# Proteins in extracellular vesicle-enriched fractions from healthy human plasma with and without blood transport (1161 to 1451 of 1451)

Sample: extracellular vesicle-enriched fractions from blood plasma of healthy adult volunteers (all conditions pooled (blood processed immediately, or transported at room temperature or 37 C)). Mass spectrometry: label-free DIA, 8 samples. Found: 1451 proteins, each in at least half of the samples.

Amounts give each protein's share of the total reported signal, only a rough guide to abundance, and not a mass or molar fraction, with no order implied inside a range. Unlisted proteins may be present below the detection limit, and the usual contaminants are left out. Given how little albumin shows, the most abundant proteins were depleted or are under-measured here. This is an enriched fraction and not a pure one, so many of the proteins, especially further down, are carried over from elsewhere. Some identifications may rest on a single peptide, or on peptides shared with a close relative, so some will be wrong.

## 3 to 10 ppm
Acetyl-CoA acetyltransferase, cytosolic (ACAT2): known location: cytoplasm and cytosol; Disintegrin and metalloproteinase domain-containing protein 15 (ADAM15): known location: endomembrane system and cell junction; Adenylosuccinate lyase (ADSL); 4-trimethylaminobutyraldehyde dehydrogenase (ALDH9A1): known location: cytoplasm and cytosol; ADP-ribosylation factor 5 (ARF5): known location: Golgi and cytoplasm; Rho GTPase-activating protein 6 (ARHGAP6): known location: cytoplasm; ATP synthase F(0) complex subunit g, mitochondrial (ATP5MG): known location: mitochondrion; V-type proton ATPase subunit E 1 (ATP6V1E1): known location: apical cell membrane and cytoplasmic vesicle; BH3-interacting domain death agonist (BID): known location: cytoplasm and mitochondrion; Butyrophilin subfamily 3 member A3 (BTN3A3/BTN3A1/BTN3A2): known location: cell membrane; Complement C2 (C2): known location: secreted and cell surface; Calcium/calmodulin-dependent protein kinase type 1 (CAMK1): known location: cytoplasm and nucleus.
Cerebral cavernous malformations 2 protein (CCM2): known location: cytoplasm; Immunoglobulin superfamily member 2 (CD101): known location: membrane; T-cell surface antigen CD2 (CD2): known location: cell membrane; T-cell surface glycoprotein CD4 (CD4): known location: cell membrane; Cadherin-23 (CDH23): known location: cell membrane; Phosphatidate cytidylyltransferase 2 (CDS2): known location: endoplasmic reticulum; Protein CDV3 homolog (CDV3): known location: cytoplasm; UMP-CMP kinase (CMPK1): known location: nucleus and cytoplasm; Collagen alpha-1(IV) chain (COL4A1/COL4A5): known location: secreted and extracellular space; Collagen alpha-6(VI) chain (COL6A6): known location: secreted and extracellular space; COP9 signalosome complex subunit 4 (COPS4): known location: cytoplasm and nucleus; Carboxypeptidase N subunit 2 (CPN2): known location: secreted.
Casein kinase II subunit alpha (CSNK2A1/CSNK2A3): known location: nucleus; Cystatin-B (CSTB): known location: cytoplasm and nucleus; Catenin alpha-1 (CTNNA1): known location: cytoplasm and cytoskeleton; Decorin (DCN): known location: secreted and extracellular space; Dynactin subunit 1 (DCTN1): known location: cytoplasm and cytoskeleton; Endothelin-converting enzyme 1 (ECE1): known location: cell membrane; EH domain-containing protein 2 (EHD2): known location: cell membrane and membrane; Translation initiation factor eIF2B subunit alpha (EIF2B1): known location: cytoplasm and cytosol; Eukaryotic initiation factor 4A-II (EIF4A2); Erythroid membrane-associated protein (ERMAP): known location: cell membrane and cytoplasm; Endoplasmic reticulum resident protein 44 (ERP44): known location: endoplasmic reticulum; Exocyst complex component 4 (EXOC4): known location: midbody and midbody ring.
Coagulation factor IX (F9): known location: secreted; Protein FAM234A (FAM234A): known location: membrane; FERM, ARHGEF and pleckstrin domain-containing protein 1 (FARP1): known location: cell membrane and synapse; Tumor necrosis factor receptor superfamily member 6 (FAS): known location: cell membrane and membrane raft; Glutamate carboxypeptidase 2 (FOLH1/FOLH1B): known location: cell membrane and cytoplasm; Glutamate--cysteine ligase catalytic subunit (GCLC); GTPase IMAP family member 4 (GIMAP4): known location: cytoplasm and cytosol; Golgin subfamily A member 7 (GOLGA7): known location: Golgi; Glutamate receptor-interacting protein 1 (GRIP1): known location: cytoplasmic vesicle and perikaryon; Factor VII-activating protease (HABP2): known location: secreted; Hepatocyte growth factor activator serine protease (HGFAC): known location: secreted; Insulin-like growth factor-binding protein complex acid labile subunit (IGFALS): known location: secreted and extracellular space.
Immunoglobulin heavy variable 3-20 (IGHV3-20): known location: secreted and cell membrane; Immunoglobulin lambda constant 3 (IGLC3): known location: secreted and cell membrane; MICOS complex subunit MIC60 (IMMT): known location: mitochondrion; Immortalization up-regulated protein (IMUP): known location: nucleus; Integrin alpha-V (ITGAV): known location: cell membrane and cell junction; Laminin subunit alpha-4 (LAMA4): known location: secreted and extracellular space; LHFPL tetraspan subfamily member 2 protein (LHFPL2): known location: membrane; Endoplasmic reticulum junction formation protein lunapark (LNPK): known location: endoplasmic reticulum; Prolow-density lipoprotein receptor-related protein 1 (LRP1): known location: cell membrane and membrane; Lymphocyte-specific protein 1 (LSP1): known location: cell membrane; Sphingosine-1-phosphate transporter MFSD2B (MFSD2B): known location: cell membrane; Misshapen-like kinase 1 (MINK1): known location: cytoplasm and postsynaptic density.
Neprilysin (MME): known location: cell membrane; MOB kinase activator 1A (MOB1A); Mannose-P-dolichol utilization defect 1 protein (MPDU1): known location: membrane; Mitochondrial carrier homolog 2 (MTCH2): known location: mitochondrion; Neurobeachin-like protein 2 (NBEAL2): known location: endoplasmic reticulum; NCK-interacting protein with SH3 domain (NCKIPSD): known location: nucleus; NADH dehydrogenase [ubiquinone] 1 alpha subcomplex subunit 13 (NDUFA13): known location: mitochondrion and nucleus; NHL repeat-containing protein 2 (NHLRC2): known location: cytoplasm and cytosol; Protein Niban 2 (NIBAN2): known location: cytoplasm and cytosol; Protein NipSnap homolog 3A (NIPSNAP3A): known location: cytoplasm and cytosol; NLR family member X1 (NLRX1): known location: mitochondrion; Neuropilin-1 (NRP1): known location: secreted and mitochondrion.
Vesicle-fusing ATPase (NSF): known location: cytoplasm; Ubiquitin thioesterase OTUB1 (OTUB1): known location: cytoplasm; Platelet-derived growth factor subunit B (PDGFB): known location: secreted; PDZ and LIM domain protein 5 (PDLIM5): known location: postsynaptic density and presynapse; Platelet endothelial aggregation receptor 1 (PEAR1): known location: cell membrane and cell projection; Phosphatidylinositol-binding clathrin assembly protein (PICALM): known location: cell membrane and membrane; 1-phosphatidylinositol 4,5-bisphosphate phosphodiesterase beta-3 (PLCB3): known location: cytoplasm and membrane; Pleckstrin homology domain-containing family O member 2 (PLEKHO2); Phospholipid scramblase 1 (PLSCR1): known location: cell membrane and nucleus; Phospholipid scramblase 4 (PLSCR4): known location: cell membrane and nucleus; Plexin-A4 (PLXNA4): known location: cell membrane; Protein phosphatase 1 regulatory inhibitor subunit 16B (PPP1R16B): known location: cell membrane and nucleus.
Phostensin (PPP1R18): known location: cytoplasm and cytoskeleton; Protein phosphatase 1 regulatory subunit 7 (PPP1R7): known location: nucleus; Peroxiredoxin-4 (PRDX4): known location: cytoplasm and endoplasmic reticulum; cAMP-dependent protein kinase catalytic subunit alpha (PRKACA): known location: cytoplasm and cell membrane; cAMP-dependent protein kinase catalytic subunit beta (PRKACB): known location: cytoplasm and cell membrane; cGMP-dependent protein kinase 1 (PRKG1): known location: cytoplasm; Proline and serine-rich protein 2 (PROSER2); Phosphoribosyl pyrophosphate synthase-associated protein 2 (PRPSAP2); Proteasome subunit beta type-10 (PSMB10): known location: cytoplasm and nucleus; 26S proteasome regulatory subunit 10B (PSMC6): known location: cytoplasm and nucleus; 26S proteasome non-ATPase regulatory subunit 11 (PSMD11): known location: nucleus and cytoplasm; 26S proteasome non-ATPase regulatory subunit 2 (PSMD2).
26S proteasome non-ATPase regulatory subunit 5 (PSMD5); Tyrosine-protein phosphatase non-receptor type 11 (PTPN11): known location: cytoplasm and nucleus; Receptor-type tyrosine-protein phosphatase alpha (PTPRA): known location: cell membrane and cell junction; Receptor-type tyrosine-protein phosphatase gamma (PTPRG): known location: membrane; Partner of Y14 and mago (PYM1): known location: cytoplasm and nucleus; Regulator of G-protein signaling 10 (RGS10): known location: cytoplasm and cytosol; Large ribosomal subunit protein eL22 (RPL22): known location: cytoplasm; Large ribosomal subunit protein uL30 (RPL7): known location: cytoplasm; Vesicle-trafficking protein SEC22b (SEC22B): known location: endoplasmic reticulum and Golgi; Protein transport protein Sec61 subunit beta (SEC61B): known location: endoplasmic reticulum; Protein Z-dependent protease inhibitor (SERPINA10): known location: secreted; Plasma serine protease inhibitor (SERPINA5): known location: secreted and extracellular space.
Serpin B9 (SERPINB9): known location: cytoplasm; Plasminogen activator inhibitor 1 (SERPINE1): known location: secreted; SH3 and multiple ankyrin repeat domains protein 3 (SHANK3): known location: cytoplasm and postsynaptic density; Monocarboxylate transporter 2 (SLC16A7): known location: cell membrane and basolateral cell membrane; Neutral amino acid transporter A (SLC1A4): known location: membrane and melanosome; Amino acid transporter heavy chain SLC3A2 (SLC3A2): known location: apical cell membrane and cell membrane; Ferroportin (SLC40A1): known location: cell membrane and basolateral cell membrane; SPARC-like protein 1 (SPARCL1): known location: secreted and extracellular space; Spectrin alpha chain, non-erythrocytic 1 (SPTAN1): known location: cytoplasm and cytoskeleton; Serine/threonine-protein kinase 25 (STK25): known location: cytoplasm and Golgi; Serine/threonine-protein kinase 4 (STK4): known location: cytoplasm and nucleus; Protein stum homolog (STUM): known location: membrane.
Syntaxin-12 (STX12): known location: endosome membrane and Golgi; Sulfotransferase 1A3 (SULT1A3/SULT1A4): known location: cytoplasm; Tyrosine-protein kinase SYK (SYK): known location: cell membrane and cytoplasm; Nesprin-1 (SYNE1): known location: nucleus and cytoplasm; TBC1 domain family member 10A (TBC1D10A): known location: cell projection and microvillus; TBC1 domain family member 10B (TBC1D10B): known location: cytoplasm and cell membrane; Tandem C2 domains nuclear protein (TC2N): known location: nucleus; Thrombospondin type-1 domain-containing protein 7A (THSD7A): known location: cell membrane and cell projection; Triokinase/FMN cyclase (TKFC); Talin rod domain-containing protein 1 (TLNRD1); Transmembrane 4 L6 family member 1 (TM4SF1): known location: membrane; Transmembrane 9 superfamily member 2 (TM9SF2): known location: endosome membrane and Golgi.
Transmembrane 9 superfamily member 4 (TM9SF4): known location: membrane and Golgi; Transmembrane emp24 domain-containing protein 2 (TMED2): known location: cytoplasmic vesicle membrane and cytoplasmic vesicle; Protein TMED8 (TMED8); Transmembrane protein 33 (TMEM33): known location: endoplasmic reticulum and melanosome; TRAF2 and NCK-interacting protein kinase (TNIK): known location: nucleus and cytoplasm; Toll-interacting protein (TOLLIP): known location: cytoplasm and endosome; Tripeptidyl-peptidase 1 (TPP1): known location: lysosome and melanosome; Tetraspanin-7 (TSPAN7): known location: membrane; Tubulin alpha chain-like 3 (TUBAL3): known location: cytoplasm and cytoskeleton; Tubulin beta-3 chain (TUBB3): known location: cytoplasm and cytoskeleton; Elongation factor Tu, mitochondrial (TUFM): known location: mitochondrion; E3 ubiquitin-protein ligase UBR4 (UBR4): known location: cytoplasm and cytoskeleton.
Vesicle-associated membrane protein 8 (VAMP8): known location: lysosome and early endosome membrane; Vacuolar protein sorting-associated protein 26B (VPS26B): known location: cytoplasm and membrane; Actin-binding protein WASF1 (WASF1): known location: cytoplasm and cytoskeleton; Xaa-Pro aminopeptidase 1 (XPNPEP1): known location: cytoplasm and cytosol; Synaptobrevin homolog YKT6 (YKT6): known location: cytoplasm and cytosol; Ubiquitin thioesterase OTU1 (YOD1): known location: cytoplasm.

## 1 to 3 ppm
ATP-binding cassette sub-family B member 10, mitochondrial (ABCB10): known location: mitochondrion; ATP-binding cassette sub-family F member 1 (ABCF1): known location: cytoplasm and nucleus; Actin-related protein 10 (ACTR10): known location: cytoplasm and cytoskeleton; AP-1 complex subunit beta-1 (AP1B1): known location: Golgi and cytoplasmic vesicle; V-type proton ATPase subunit d 2 (ATP6V0D2); Complement C1q tumor necrosis factor-related protein 3 (C1QTNF3): known location: secreted; Macrophage-capping protein (CAPG): known location: nucleus and cytoplasm; Cysteine--tRNA ligase, cytoplasmic (CARS1): known location: cytoplasm; CD226 antigen (CD226): known location: cell membrane.
Complement factor D (CFD): known location: secreted; CB1 cannabinoid receptor-interacting protein 1 (CNRIP1); Consortin (CNST): known location: cell membrane and Golgi; Coatomer subunit beta (COPB1): known location: cytoplasm and Golgi; Lysosomal protective protein (CTSA): known location: lysosome; Cytoplasmic FMR1-interacting protein 2 (CYFIP2): known location: cytoplasm and nucleus; DNA damage-binding protein 1 (DDB1): known location: cytoplasm and nucleus; DnaJ homolog subfamily C member 5 (DNAJC5): known location: cytoplasm and cytosol; Dedicator of cytokinesis protein 10 (DOCK10): known location: nucleus and cytoplasm.
Docking protein 3 (DOK3): known location: cytoplasm and cell membrane; Dolichol-phosphate mannosyltransferase subunit 1 (DPM1): known location: endoplasmic reticulum; Eukaryotic translation initiation factor 3 subunit G (EIF3G): known location: cytoplasm and nucleus; Eukaryotic translation initiation factor 3 subunit L (EIF3L): known location: cytoplasm; Eukaryotic translation initiation factor 4 gamma 1 (EIF4G1): known location: cytoplasm and nucleus; Eukaryotic translation initiation factor 5 (EIF5): known location: cytoplasm; Ectonucleotide pyrophosphatase/phosphodiesterase family member 7 (ENPP7/ENPP4): known location: cell membrane; Ena/VASP-like protein (EVL): known location: cytoplasm and cytoskeleton; Mitochondrial fission 1 protein (FIS1): known location: mitochondrion and peroxisome.
Vesicle transport protein GOT1B (GOLT1B): known location: Golgi; Progranulin (GRN): known location: secreted and lysosome; Very-long-chain (3R)-3-hydroxyacyl-CoA dehydratase 4 (HACD4): known location: endoplasmic reticulum; Tyrosine-protein kinase HCK (HCK): known location: lysosome and membrane; Hydroxymethylglutaryl-CoA lyase, mitochondrial (HMGCL): known location: mitochondrion and peroxisome; Heterogeneous nuclear ribonucleoprotein U (HNRNPU): known location: nucleus and chromosome; Inositol polyphosphate-5-phosphatase A (INPP5A): known location: cell membrane and cell projection; Importin-5 (IPO5): known location: cytoplasm and nucleus; Integrin beta-5 (ITGB5): known location: cell membrane.
Integral membrane protein 2B (ITM2B): known location: Golgi and cell membrane; Kalirin (KALRN): known location: cytoplasm and cytoskeleton; Kinectin (KTN1): known location: endoplasmic reticulum; Lon protease homolog, mitochondrial (LONP1): known location: mitochondrion; Lipoprotein lipase (LPL): known location: cell membrane and secreted; Leucine-rich repeat-containing protein 17 (LRRC17): known location: secreted and extracellular space; Leucine-rich repeat-containing protein 25 (LRRC25): known location: membrane and cytoplasm; Mannosyl-oligosaccharide 1,2-alpha-mannosidase IA (MAN1A1): known location: Golgi; Dual specificity mitogen-activated protein kinase kinase 1 (MAP2K1): known location: cytoplasm and cytoskeleton.
Mitogen-activated protein kinase 14 (MAPK14): known location: cytoplasm and nucleus; MTOR-associated protein MEAK7 (MEAK7): known location: membrane and cytoplasm; Matrix metalloproteinase-9 (MMP9): known location: secreted and extracellular space; Cytochrome c oxidase subunit 3 (MT-CO3): known location: mitochondrion; Protein MTSS 1 (MTSS1): known location: cytoplasm and cytoskeleton; Microsomal triglyceride transfer protein large subunit (MTTP): known location: endoplasmic reticulum and Golgi; Major vault protein (MVP): known location: cytoplasm and nucleus; Nucleoside diphosphate kinase B (NME2): known location: cytoplasm and cell projection; Nucleobindin-1 (NUCB1): known location: Golgi and cytoplasm.
OCIA domain-containing protein 1 (OCIAD1): known location: endosome; 2-oxoglutarate dehydrogenase complex component E1 (OGDH/OGDHL): known location: mitochondrion and nucleus; Succinyl-CoA:3-ketoacid coenzyme A transferase 1, mitochondrial (OXCT1): known location: mitochondrion; S-geranylgeranyl-glutathione receptor P2RY8 (P2RY8): known location: cell membrane; Xaa-Pro dipeptidase (PEPD); ATP-dependent 6-phosphofructokinase, liver type (PFKL): known location: cytoplasm; Fibrocystin-L (PKHD1L1): known location: membrane and cell projection; Pyruvate kinase PKLR (PKLR); 1-phosphatidylinositol 4,5-bisphosphate phosphodiesterase beta-1 (PLCB1): known location: nucleus and cytoplasm.
Perilipin-3 (PLIN3): known location: lipid droplet and endosome membrane; 26S proteasome non-ATPase regulatory subunit 3 (PSMD3); 26S proteasome non-ATPase regulatory subunit 6 (PSMD6); 26S proteasome non-ATPase regulatory subunit 7 (PSMD7); Polypyrimidine tract-binding protein 1 (PTBP1): known location: nucleus; Rap1 GTPase-GDP dissociation stimulator 1 (RAP1GDS1): known location: cytoplasm and cytosol; Reversion-inducing cysteine-rich protein with Kazal motifs (RECK): known location: cell membrane; Receptor expression-enhancing protein 5 (REEP5): known location: endoplasmic reticulum and sarcoplasmic reticulum membrane; Protein RER1 (RER1): known location: Golgi.
Chaperone Ric-8A (RIC8A): known location: cytoplasm and cell cortex; GTP-binding protein Rit1 (RIT1): known location: cell membrane; Small ribosomal subunit protein eS19 (RPS19): known location: cytoplasm and nucleus; SCY1-like protein 2 (SCYL2): known location: cytoplasmic vesicle and clathrin-coated vesicle; SERPINE1 mRNA-binding protein 1 (SERBP1): known location: cytoplasm and nucleus; Small EDRK-rich factor 2 (SERF2); Thyroxine-binding globulin (SERPINA7): known location: secreted; Tyrosine-protein phosphatase non-receptor type substrate 1 (SIRPA): known location: membrane; SLAIN motif-containing protein 2 (SLAIN2): known location: cytoplasm and cytoskeleton.
Solute carrier family 2, facilitated glucose transporter member 4 (SLC2A4): known location: cell membrane and endomembrane system; Solute carrier organic anion transporter family member 2A1 (SLCO2A1): known location: cell membrane and basal cell membrane; Sorting nexin-6 (SNX6): known location: early endosome and early endosome membrane; Syntaxin-16 (STX16): known location: Golgi and cytoplasm; Transforming growth factor beta-1-induced transcript 1 protein (TGFB1I1): known location: cell junction and focal adhesion; Tumor necrosis factor alpha-induced protein 8-like protein 2 (TNFAIP8L2): known location: cytoplasm and nucleus; Transportin-1 (TNPO1): known location: cytoplasm and nucleus; Tetraspanin-33 (TSPAN33): known location: cell membrane and cell junction; Ubiquitin-associated domain-containing protein 1 (UBAC1): known location: cytoplasm.
Ubiquitin-associated and SH3 domain-containing protein B (UBASH3B): known location: cytoplasm and nucleus; Intermembrane lipid transfer protein VPS13A (VPS13A): known location: mitochondrion and endoplasmic reticulum; Vacuolar protein sorting-associated protein 45 (VPS45): known location: Golgi and endosome membrane; Xylosyltransferase 2 (XYLT2): known location: Golgi and secreted; Y-box-binding protein 1 (YBX1): known location: cytoplasm and nucleus.

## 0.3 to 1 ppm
Apelin receptor (APLNR): known location: cell membrane; B-cell receptor-associated protein 29 (BCAP29): known location: endoplasmic reticulum; Carbonic anhydrase 3 (CA3): known location: cytoplasm; T-cell differentiation antigen CD6 (CD6): known location: cell membrane and secreted; CDP-diacylglycerol--inositol 3-phosphatidyltransferase (CDIPT): known location: endoplasmic reticulum and cell membrane; Casein kinase I isoform alpha (CSNK1A1/CSNK1A1L): known location: cytoplasm and cytoskeleton; Cullin-4A (CUL4A/CUL4B); ATP-dependent RNA helicase DDX3X (DDX3X): known location: cell membrane and nucleus; Endomucin (EMCN): known location: cell membrane and membrane; Mammalian ependymin-related protein 1 (EPDR1): known location: lysosome and secreted; Exocyst complex component 7 (EXOC7): known location: cytoplasm and cytosol; Fatty acid synthase (FASN): known location: cytoplasm and melanosome; Guanine nucleotide-binding protein G(I)/G(S)/G(O) subunit gamma-5 (GNG5): known location: cell membrane; Eukaryotic peptide chain release factor GTP-binding subunit ERF3B (GSPT2): known location: cytoplasm; Guanylate cyclase soluble subunit beta-1 (GUCY1B1): known location: cytoplasm; Hemoglobin subunit mu (HBM); Importin-7 (IPO7): known location: cytoplasm and nucleus; Interferon-stimulated gene 20 kDa protein (ISG20): known location: nucleus and nucleolus; Mannosyl-oligosaccharide glucosidase (MOGS): known location: endoplasmic reticulum; Myotubularin (MTM1): known location: cytoplasm and cell membrane; NADH dehydrogenase [ubiquinone] iron-sulfur protein 3, mitochondrial (NDUFS3): known location: mitochondrion; Nuclear receptor-binding protein (NRBP1): known location: cytoplasm and cell cortex; Prolyl 3-hydroxylase 1 (P3H1): known location: endoplasmic reticulum and secreted; Pannexin-1 (PANX1): known location: cell membrane and endoplasmic reticulum; Apoptosis-associated speck-like protein containing a CARD (PYCARD): known location: cytoplasm and inflammasome; Ras-related protein Rab-4B (RAB4B): known location: cell membrane and early endosome membrane; Large ribosomal subunit protein eL15 (RPL15): known location: cytoplasm.
Large ribosomal subunit protein eL24 (RPL24): known location: cytoplasm; Small ribosomal subunit protein eS1 (RPS3A): known location: cytoplasm and nucleus; Src-like-adapter 2 (SLA2): known location: cytoplasm and cell membrane; Zinc transporter SLC39A7 (SLC39A7): known location: endoplasmic reticulum and Golgi; Signal transducer and activator of transcription 5B (STAT5B): known location: cytoplasm and nucleus; Heterogeneous nuclear ribonucleoprotein Q (SYNCRIP): known location: cytoplasm and microsome; Tissue factor pathway inhibitor (TFPI): known location: secreted and microsome membrane; Mitochondrial import inner membrane translocase subunit TIM50 (TIMM50): known location: mitochondrion and nucleus; Tumor necrosis factor alpha-induced protein 2 (TNFAIP2); Thioredoxin-interacting protein (TXNIP): known location: cytoplasm and nucleus; Vitamin K epoxide reductase complex subunit 1-like protein 1 (VKORC1L1): known location: endoplasmic reticulum; Intermembrane lipid transfer protein VPS13C (VPS13C): known location: mitochondrion and lipid droplet; Vacuolar protein-sorting-associated protein 25 (VPS25): known location: cytoplasm and endosome membrane; Vacuolar protein sorting-associated protein 37B (VPS37B): known location: late endosome membrane.

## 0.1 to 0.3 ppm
Atlastin-1 (ATL1): known location: endoplasmic reticulum and Golgi; Phospholipid transfer protein C2CD2L (C2CD2L): known location: endoplasmic reticulum and cell membrane; E3 ubiquitin-protein ligase Itchy homolog (ITCH): known location: cell membrane and cytoplasm; Solute carrier family 12 member 5 (SLC12A5/SLC12A7): known location: cell membrane and cell projection; Tapasin (TAPBP): known location: endoplasmic reticulum.